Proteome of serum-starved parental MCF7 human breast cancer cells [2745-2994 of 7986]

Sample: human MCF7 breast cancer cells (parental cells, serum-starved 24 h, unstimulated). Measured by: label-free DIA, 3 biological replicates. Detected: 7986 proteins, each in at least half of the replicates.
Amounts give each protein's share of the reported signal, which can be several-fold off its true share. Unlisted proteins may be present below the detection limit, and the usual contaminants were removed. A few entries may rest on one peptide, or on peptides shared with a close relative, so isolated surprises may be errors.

gene,protein_id,protein_name,share (ppm)
LRRC57,Q8N9N7,Leucine-rich repeat-containing protein 57,35
CLP1,Q92989,Polyribonucleotide 5'-hydroxyl-kinase Clp1,35
NAE1,Q13564,NEDD8-activating enzyme E1 regulatory subunit,35
EHD3,Q9NZN3,EH domain-containing protein 3,35
IGF2R,P11717,Cation-independent mannose-6-phosphate receptor,35
AKT2,P31751,RAC-beta serine/threonine-protein kinase,35
PITHD1,Q9GZP4,PITH domain-containing protein 1,35
IMPA1,P29218,Inositol monophosphatase 1,34
CDC16,Q13042,Cell division cycle protein 16 homolog,34
TRIM24,O15164,Transcription intermediary factor 1-alpha,34
CUTC,Q9NTM9,Copper homeostasis protein cutC homolog,34
NRBP1,Q9UHY1,Nuclear receptor-binding protein,34
NDUFC2,O95298,NADH dehydrogenase [ubiquinone] 1 subunit C2,34
STRN3,Q13033,Striatin-3,34
ARMC10,Q8N2F6,Armadillo repeat-containing protein 10,34
NECAP1,Q8NC96,Adaptin ear-binding coat-associated protein 1,34
TRMT5,Q32P41,tRNA (guanine(37)-N(1))-methyltransferase,34
ANK3,Q12955,Ankyrin-3,34
EIPR1,Q53HC9,EARP and GARP complex-interacting protein 1,34
WDR3,Q9UNX4,WD repeat-containing protein 3,34
CD2AP,Q9Y5K6,CD2-associated protein,34
LARP4,Q71RC2,La-related protein 4,34
PCYOX1L,Q8NBM8,Prenylcysteine oxidase 1-like,34
ILVBL,A1L0T0,2-hydroxyacyl-CoA lyase 2,34
GALNS,P34059,N-acetylgalactosamine-6-sulfatase,34
COG5,Q9UP83,Conserved oligomeric Golgi complex subunit 5,34
PHACTR4,Q8IZ21,Phosphatase and actin regulator 4,34
GDI1,P31150,Rab GDP dissociation inhibitor alpha,34
ATG2A,Q2TAZ0,Autophagy-related protein 2 homolog A,34
NFKB1,P19838,Nuclear factor NF-kappa-B p105 subunit,34
SEC24A,O95486,Protein transport protein Sec24A,34
HLTF,Q14527,Helicase-like transcription factor,34
ZNF428,Q96B54,Zinc finger protein 428,34
PNKP,Q96T60,Bifunctional polynucleotide phosphatase/kinase,34
SLC30A1,Q9Y6M5,Proton-coupled zinc antiporter SLC30A1,34
AAGAB,Q6PD74,Alpha- and gamma-adaptin-binding protein p34,34
PPM1A,P35813,Protein phosphatase 1A,34
CNBP,P62633,CCHC-type zinc finger nucleic acid binding protein,34
PELO,Q9BRX2,Protein pelota homolog,34
DHX38,Q92620,Pre-mRNA-splicing factor ATP-dependent RNA helicase PRP16,34
PDCL,Q13371,Phosducin-like protein,34
TRAPPC1,Q9Y5R8,Trafficking protein particle complex subunit 1,34
MAP2K2,P36507,Dual specificity mitogen-activated protein kinase kinase 2,34
KDM2A,Q9Y2K7,Lysine-specific demethylase 2A,34
PIP4K2C,Q8TBX8,Phosphatidylinositol 5-phosphate 4-kinase type-2 gamma,34
TMTC3,Q6ZXV5,Protein O-mannosyl-transferase TMTC3,34
PLRG1,O43660,Pleiotropic regulator 1,34
SUSD2,Q9UGT4,Sushi domain-containing protein 2,34
AP3M1,Q9Y2T2,AP-3 complex subunit mu-1,34
GATAD2A,Q86YP4,Transcriptional repressor p66-alpha,34
DCUN1D5,Q9BTE7,DCN1-like protein 5,34
ACAP1,Q15027,"Arf-GAP with coiled-coil, ANK repeat and PH domain-containing protein 1",34
NUP43,Q8NFH3,Nucleoporin Nup43,33
MT-ND1,P03886,NADH-ubiquinone oxidoreductase chain 1,33
XPO4,Q9C0E2,Exportin-4,33
B4GAT1,O43505,"Beta-1,4-glucuronyltransferase 1",33
TTC9C,Q8N5M4,Tetratricopeptide repeat protein 9C,33
RNF213,Q63HN8,E3 ubiquitin-protein ligase RNF213,33
TRAPPC5,Q8IUR0,Trafficking protein particle complex subunit 5,33
PBK,Q96KB5,Lymphokine-activated killer T-cell-originated protein kinase,33
FKBP8,Q14318,Peptidyl-prolyl cis-trans isomerase FKBP8,33
RIF1,Q5UIP0,Telomere-associated protein RIF1,33
MPC2,O95563,Mitochondrial pyruvate carrier 2,33
MRPS14,O60783,Small ribosomal subunit protein uS14m,33
PDHX,O00330,"Pyruvate dehydrogenase protein X component, mitochondrial",33
COG1,Q8WTW3,Conserved oligomeric Golgi complex subunit 1,33
METTL3,Q86U44,N(6)-adenosine-methyltransferase catalytic subunit METTL3,33
EFHD2,Q96C19,EF-hand domain-containing protein D2,33
RPL22L1,Q6P5R6,Ribosomal protein eL22-like,33
MRI1,Q9BV20,Methylthioribose-1-phosphate isomerase,33
YES1,P07947,Tyrosine-protein kinase Yes,33
WDR12,Q9GZL7,Ribosome biogenesis protein WDR12,33
ZNF593,O00488,Zinc finger protein 593,33
CERT1,Q9Y5P4,Ceramide transfer protein,33
KRI1,Q8N9T8,Protein KRI1 homolog,33
CIAO2A,Q9H5X1,Cytosolic iron-sulfur assembly component 2A,33
PRPSAP1,Q14558,Phosphoribosyl pyrophosphate synthase-associated protein 1,33
NKRF,O15226,NF-kappa-B-repressing factor,33
RNF40,O75150,E3 ubiquitin-protein ligase BRE1B,33
GTF2E1,P29083,General transcription factor IIE subunit 1,33
NOL6,Q9H6R4,Nucleolar protein 6,33
CD151,P48509,CD151 antigen,33
B2M,P61769,Beta-2-microglobulin,33
LEMD3,Q9Y2U8,Inner nuclear membrane protein Man1,33
TRPS1,Q9UHF7,Zinc finger transcription factor Trps1,33
IRF2BP1,Q8IU81,Interferon regulatory factor 2-binding protein 1,33
LYRM7,Q5U5X0,Complex III assembly factor LYRM7,33
GATD1,Q8NB37,Glutamine amidotransferase-like class 1 domain-containing protein 1,33
NFS1,Q9Y697,Cysteine desulfurase,33
DNAAF10,Q96MX6,Dynein axonemal assembly factor 10,33
MAPK14,Q16539,Mitogen-activated protein kinase 14,33
WASL,O00401,Actin nucleation-promoting factor WASL,33
FKBP5,Q13451,Peptidyl-prolyl cis-trans isomerase FKBP5,33
INTS11,Q5TA45,Integrator complex subunit 11,33
PABPC1L2A,Q5JQF8,Polyadenylate-binding protein 1-like 2,33
MTCH1,Q9NZJ7,Mitochondrial carrier homolog 1,32
SMARCB1,Q12824,SWI/SNF-related matrix-associated actin-dependent regulator of chromatin subfamily B member 1,32
CREG1,O75629,Protein CREG1,32
GINS3,Q9BRX5,DNA replication complex GINS protein PSF3,32
TBL3,Q12788,Transducin beta-like protein 3,32
RIC8A,Q9NPQ8,Chaperone Ric-8A,32
C5orf22,Q49AR2,UPF0489 protein C5orf22,32
EPS8L1,Q8TE68,Epidermal growth factor receptor kinase substrate 8-like protein 1,32
MRPL32,Q9BYC8,Large ribosomal subunit protein bL32m,32
CNIH4,Q9P003,Protein cornichon homolog 4,32
NAA10,P41227,N-alpha-acetyltransferase 10,32
MAGOH,P61326,Protein mago nashi homolog,32
PSME4,Q14997,Proteasome activator complex subunit 4,32
OSBPL9,Q96SU4,Oxysterol-binding protein-related protein 9,32
PCID2,Q5JVF3,PCI domain-containing protein 2,32
COG4,Q9H9E3,Conserved oligomeric Golgi complex subunit 4,32
MRFAP1,Q9Y605,MORF4 family-associated protein 1,32
CANT1,Q8WVQ1,Soluble calcium-activated nucleotidase 1,32
MTA1,Q13330,Metastasis-associated protein MTA1,32
UTP3,Q9NQZ2,Something about silencing protein 10,32
TIMM10,P62072,Mitochondrial import inner membrane translocase subunit Tim10,32
GID8,Q9NWU2,Glucose-induced degradation protein 8 homolog,32
TBL1XR1,Q9BZK7,F-box-like/WD repeat-containing protein TBL1XR1,32
CETN2,P41208,Centrin-2,32
EML3,Q32P44,Echinoderm microtubule-associated protein-like 3,32
IPO13,O94829,Importin-13,32
NIPBL,Q6KC79,Nipped-B-like protein,32
OCRL,Q01968,Inositol polyphosphate 5-phosphatase OCRL,32
ALDH16A1,Q8IZ83,Aldehyde dehydrogenase family 16 member A1,32
CWC15,Q9P013,Spliceosome-associated protein CWC15 homolog,32
NECTIN4,Q96NY8,Nectin-4,32
EXOSC5,Q9NQT4,Exosome complex component RRP46,32
PPP2CA,P67775,Serine/threonine-protein phosphatase 2A catalytic subunit alpha isoform,32
ITGAV,P06756,Integrin alpha-V,32
CDK4,P11802,Cyclin-dependent kinase 4,32
PICALM,Q13492,Phosphatidylinositol-binding clathrin assembly protein,32
SMAD4,Q13485,Mothers against decapentaplegic homolog 4,32
CYP51A1,Q16850,Lanosterol 14-alpha demethylase,32
HDHD3,Q9BSH5,Haloacid dehalogenase-like hydrolase domain-containing protein 3,32
ABHD16A,O95870,Phosphatidylserine lipase ABHD16A,32
RIOX1,Q9H6W3,Ribosomal oxygenase 1,32
PIP4K2A,P48426,Phosphatidylinositol 5-phosphate 4-kinase type-2 alpha,32
TEX264,Q9Y6I9,Testis-expressed protein 264,32
NBN,O60934,Nibrin,31
RNF20,Q5VTR2,E3 ubiquitin-protein ligase BRE1A,31
UBXN4,Q92575,UBX domain-containing protein 4,31
GOPC,Q9HD26,Golgi-associated PDZ and coiled-coil motif-containing protein,31
ATRX,P46100,Transcriptional regulator ATRX,31
MLH1,P40692,DNA mismatch repair protein Mlh1,31
UBE2Q1,Q7Z7E8,Ubiquitin-conjugating enzyme E2 Q1,31
EMC6,Q9BV81,ER membrane protein complex subunit 6,31
BCKDHB,P21953,"2-oxoisovalerate dehydrogenase subunit beta, mitochondrial",31
LPP,Q93052,Lipoma-preferred partner,31
WDR33,Q9C0J8,pre-mRNA 3' end processing protein WDR33,31
YTHDF3,Q7Z739,YTH domain-containing family protein 3,31
GPALPP1,Q8IXQ4,GPALPP motifs-containing protein 1,31
UBR5,O95071,E3 ubiquitin-protein ligase UBR5,31
BRD8,Q9H0E9,Bromodomain-containing protein 8,31
RABGAP1,Q9Y3P9,Rab GTPase-activating protein 1,31
TMED1,Q13445,Transmembrane emp24 domain-containing protein 1,31
AURKAIP1,Q9NWT8,Small ribosomal subunit protein mS38,31
RIMOC1,A6NDU8,RAB7A-interacting MON1-CCZ1 complex subunit 1,31
POLR2I,P36954,DNA-directed RNA polymerase II subunit RPB9,31
MRPS18C,Q9Y3D5,Small ribosomal subunit protein bS18m,31
LRRC40,Q9H9A6,Leucine-rich repeat-containing protein 40,31
YBX2,Q9Y2T7,Y-box-binding protein 2,31
KCTD3,Q9Y597,BTB/POZ domain-containing protein KCTD3,31
MYOM1,P52179,Myomesin-1,31
YJU2,Q9BW85,Splicing factor YJU2,31
WDR55,Q9H6Y2,WD repeat-containing protein 55,31
FXYD3,Q14802,FXYD domain-containing ion transport regulator 3,31
PRKCD,Q05655,Protein kinase C delta type,31
PPIP5K2,O43314,Inositol hexakisphosphate and diphosphoinositol-pentakisphosphate kinase 2,31
RABAC1,Q9UI14,Prenylated Rab acceptor protein 1,31
CEP43,O95684,Centrosomal protein 43,31
COPS7B,Q9H9Q2,COP9 signalosome complex subunit 7b,31
NFYB,P25208,Nuclear transcription factor Y subunit beta,31
NSUN4,Q96CB9,5-cytosine rRNA methyltransferase NSUN4,31
SMAD2,Q15796,Mothers against decapentaplegic homolog 2,31
DHX29,Q7Z478,ATP-dependent RNA helicase DHX29,31
STX4,Q12846,Syntaxin-4,31
TBC1D15,Q8TC07,TBC1 domain family member 15,31
CNPY3,Q9BT09,Protein canopy homolog 3,31
VPS51,Q9UID3,Vacuolar protein sorting-associated protein 51 homolog,31
UTP15,Q8TED0,U3 small nucleolar RNA-associated protein 15 homolog,31
EXOC7,Q9UPT5,Exocyst complex component 7,31
ARAF,P10398,Serine/threonine-protein kinase A-Raf,31
MFGE8,Q08431,Lactadherin,31
IFT27,Q9BW83,Intraflagellar transport protein 27 homolog,31
UNC119B,A6NIH7,Protein unc-119 homolog B,31
CCNK,O75909,Cyclin-K,30
UBE2G2,P60604,Ubiquitin-conjugating enzyme E2 G2,30
SARS2,Q9NP81,"Serine--tRNA ligase, mitochondrial",30
NTHL1,P78549,Endonuclease III-like protein 1,30
POP7,O75817,Ribonuclease P protein subunit p20,30
FXR2,P51116,RNA-binding protein FXR2,30
UTP20,O75691,Small subunit processome component 20 homolog,30
PLEKHA6,Q9Y2H5,Pleckstrin homology domain-containing family A member 6,30
RABL3,Q5HYI8,Rab-like protein 3,30
PNO1,Q9NRX1,RNA-binding protein PNO1,30
PRKAG1,P54619,5'-AMP-activated protein kinase subunit gamma-1,30
NECTIN2,Q92692,Nectin-2,30
FNBP4,Q8N3X1,Formin-binding protein 4,30
MAPRE3,Q9UPY8,Microtubule-associated protein RP/EB family member 3,30
IRF2BPL,Q9H1B7,Probable E3 ubiquitin-protein ligase IRF2BPL,30
LRPAP1,P30533,Alpha-2-macroglobulin receptor-associated protein,30
NDUFA3,O95167,NADH dehydrogenase [ubiquinone] 1 alpha subcomplex subunit 3,30
POLA2,Q14181,DNA polymerase alpha subunit B,30
LZIC,Q8WZA0,Protein LZIC,30
SLC27A3,Q5K4L6,Long-chain fatty acid transport protein 3,30
OPA3,Q9H6K4,Optic atrophy 3 protein,30
TAF7,Q15545,Transcription initiation factor TFIID subunit 7,30
MIEN1,Q9BRT3,Migration and invasion enhancer 1,30
GMPPA,Q96IJ6,Mannose-1-phosphate guanylyltransferase regulatory subunit alpha,30
TANC2,Q9HCD6,Protein TANC2,30
DBT,P11182,"Lipoamide acyltransferase component of branched-chain alpha-keto acid dehydrogenase complex, mitochondrial",30
UCK2,Q9BZX2,Uridine-cytidine kinase 2,30
UBA3,Q8TBC4,NEDD8-activating enzyme E1 catalytic subunit,30
SAAL1,Q96ER3,Protein SAAL1,30
PIP5K1A,Q99755,Phosphatidylinositol 4-phosphate 5-kinase type-1 alpha,30
GSKIP,Q9P0R6,GSK3B-interacting protein,30
ERGIC3,Q9Y282,Endoplasmic reticulum-Golgi intermediate compartment protein 3,30
NUP188,Q5SRE5,Nucleoporin NUP188,30
VPS39,Q96JC1,Vam6/Vps39-like protein,30
PCLAF,Q15004,PCNA-associated factor,30
INTS4,Q96HW7,Integrator complex subunit 4,30
NFKBIB,Q15653,NF-kappa-B inhibitor beta,30
TDRKH,Q9Y2W6,Tudor and KH domain-containing protein,30
MORC2,Q9Y6X9,ATPase MORC2,30
TM9SF4,Q92544,Transmembrane 9 superfamily member 4,30
TRIM4,Q9C037,E3 ubiquitin-protein ligase TRIM4,30
HMG20A,Q9NP66,High mobility group protein 20A,30
ARL6,Q9H0F7,ADP-ribosylation factor-like protein 6,30
NGDN,Q8NEJ9,Neuroguidin,30
SPINT1,O43278,Kunitz-type protease inhibitor 1,30
INTS13,Q9NVM9,Integrator complex subunit 13,30
ARK2N,Q96B23,Protein ARK2N,30
ARMC8,Q8IUR7,Armadillo repeat-containing protein 8,30
LRCH1,Q9Y2L9,Leucine-rich repeat and calponin homology domain-containing protein 1,30
WTAP,Q15007,Pre-mRNA-splicing regulator WTAP,30
COG6,Q9Y2V7,Conserved oligomeric Golgi complex subunit 6,30
COA7,Q96BR5,Cytochrome c oxidase assembly factor 7,30
CDC23,Q9UJX2,Cell division cycle protein 23 homolog,30
MCRIP1,C9JLW8,Mapk-regulated corepressor-interacting protein 1,30
DPH2,Q9BQC3,2-(3-amino-3-carboxypropyl)histidine synthase subunit 2,30
UQCC1,Q9NVA1,Ubiquinol-cytochrome c reductase complex assembly factor 1,30
VPS33B,Q9H267,Vacuolar protein sorting-associated protein 33B,29
SLK,Q9H2G2,STE20-like serine/threonine-protein kinase,29
KLHL24,Q6TFL4,Kelch-like protein 24,29
CDC27,P30260,Cell division cycle protein 27 homolog,29
INTS9,Q9NV88,Integrator complex subunit 9,29
WAC,Q9BTA9,WW domain-containing adapter protein with coiled-coil,29
WDR36,Q8NI36,WD repeat-containing protein 36,29
TPX2,Q9ULW0,Targeting protein for Xklp2,29
VPS33A,Q96AX1,Vacuolar protein sorting-associated protein 33A,29